XP_020932660.1 (NAD(P) transhydrogenase, mitochondrial isoform X1) in Sus scrofa

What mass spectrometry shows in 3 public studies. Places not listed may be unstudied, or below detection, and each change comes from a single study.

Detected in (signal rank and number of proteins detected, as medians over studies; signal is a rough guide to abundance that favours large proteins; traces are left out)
heart [rank 78 of 1300 (2 studies, 67 to 90)]
skeletal muscle (thigh) [rank 140 of 1700 (1 study)]
skeletal muscle (upper arm) [rank 160 of 1600 (1 study)]
skeletal muscle [rank 250 of 1800 (2 studies, 170 to 330)]
biceps femoris muscle [rank 190 of 910 (1 study)]
triceps brachii muscle [rank 230 of 950 (1 study)]
muscle satellite cells [rank 560 of 2700 (1 study)]

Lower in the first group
skeletal muscle of domestic pigs | DMD exon 52 deletion vs wild type, younger than 1 week | 2.7-fold (n=4)